# Cnpy4 (Canopy 4 homolog (Zebrafish)) in Rattus norvegicus

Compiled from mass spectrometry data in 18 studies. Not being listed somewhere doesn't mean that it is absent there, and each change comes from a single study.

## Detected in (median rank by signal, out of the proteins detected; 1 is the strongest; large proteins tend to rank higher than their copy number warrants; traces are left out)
- cardiac fibroblasts	no. 890 of 2800 (1 study)
- astrocytes	no. 1500 of 3700 (1 study)
- PC12 cells	no. 1600 of 3600 (1 study)
- neurointermediate lobe of pituitary	no. 2500 of 7800 (1 study)
- cardiomyocytes	no. 2000 of 4000 (3 studies, 1800 to 2600)
- ovary	no. 1600 of 2400 (1 study)
- liver	no. 2100 of 4100 (2 studies, 2000 to 2100)
- INS-1 cells	no. 2500 of 5000 (1 study)
- heart primordium	no. 3200 of 7200 (1 study)
- cultured neuronal cells	no. 3100 of 6300 (1 study)
- primitive heart tube	no. 3400 of 7100 (1 study)
- left atrium	no. 3200 of 5600 (1 study)
- R28 cells	no. 2800 of 4200 (1 study)
- right atrium	no. 3300 of 5700 (1 study)
- INS-1E cells	no. 4500 of 10000 (1 study)
- right ventricle	no. 3300 of 5300 (1 study)
- cerebellum molecular layer	no. 3300 of 5100 (1 study)
- cerebellar white matter	no. 3300 of 4900 (1 study)
- left ventricle	no. 3600 of 5400 (1 study)

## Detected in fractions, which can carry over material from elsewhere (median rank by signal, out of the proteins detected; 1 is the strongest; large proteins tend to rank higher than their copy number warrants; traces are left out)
- INS-1E cells, membranes	no. 2300 of 9300 (1 study)

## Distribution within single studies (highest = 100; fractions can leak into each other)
- fractions of INS-1E cells: membranes 100, whole 43, nucleus 15

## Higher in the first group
- Tbx18 transduction vs GFP transduction [neonatal rat ventricular myocytes in culture]: 1.6-fold (n=5)

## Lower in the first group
- thapsigargin 200 nM (16 h) vs untreated [rat INS-1E insulinoma cells]: 1.5-fold (n=2)
- thapsigargin 200 nM (24 h) vs untreated [rat INS-1E insulinoma cells]: 1.5-fold (n=2)

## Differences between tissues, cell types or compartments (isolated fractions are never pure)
- cardiac fibroblasts vs cardiomyocytes [Rattus norvegicus]: 3.7-fold higher (n=3)
- membrane fraction vs total lysate [Rattus norvegicus INS-1E cells]: 1.9-fold higher (n=3)
- nucleus vs total lysate [Rattus norvegicus INS-1E cells]: 2.9-fold lower (n=3)